# Arabidopsis thaliana AAA-type ATPase family protein (At2g18330) [AT2G18330]

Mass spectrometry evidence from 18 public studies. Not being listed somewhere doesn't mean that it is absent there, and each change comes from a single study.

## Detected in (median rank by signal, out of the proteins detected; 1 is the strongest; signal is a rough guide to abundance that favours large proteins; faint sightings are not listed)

cell suspension culture	no. 790 of 4800 (1 study)
mature pollen	no. 920 of 3700 (1 study)
seed	no. 1500 of 7800 (1 study)
cultured cells	no. 2400 of 5100 (2 studies, 1600 to 3300)
root	no. 3000 of 7600 (3 studies, 950 to 3000)
shoot	no. 3000 of 6100 (2 studies, 2700 to 3400)
seedling	no. 2900 of 5400 (3 studies, 2000 to 3400)
whole plant	no. 3900 of 7700 (2 studies, 3000 to 4800)

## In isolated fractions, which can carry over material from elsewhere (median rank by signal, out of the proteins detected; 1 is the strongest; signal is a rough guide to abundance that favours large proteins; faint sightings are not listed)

root, plasma membrane	no. 790 of 4800 (1 study)
seed, polysomes	no. 1200 of 5300 (1 study)

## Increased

leaves of mature rosette of Arabidopsis thaliana; ciaf1-1 mutant vs wild type Col-0: 1.4-fold (n=2)
whole Arabidopsis thaliana plants; var1-1 mutant vs wild type, under cold stress at 12 °C: 1.6-fold (n=3)

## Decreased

whole seedlings of Arabidopsis thaliana Col-0 grown 3 days in the dark; 24 h white light vs 0 h (etiolated): 1.7-fold (n=3)

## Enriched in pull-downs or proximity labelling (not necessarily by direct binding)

streptavidin pull-downs from biotin-treated rhm1-1 mutant seedlings expressing TurboID-YFP-LTI6b vs streptavidin pull-downs from biotin-treated rhm1-1 mutant seedlings without TurboID construct; TurboID-YFP-LTI6b pull-down vs untagged rhm1-1 background: 3-fold (n=3)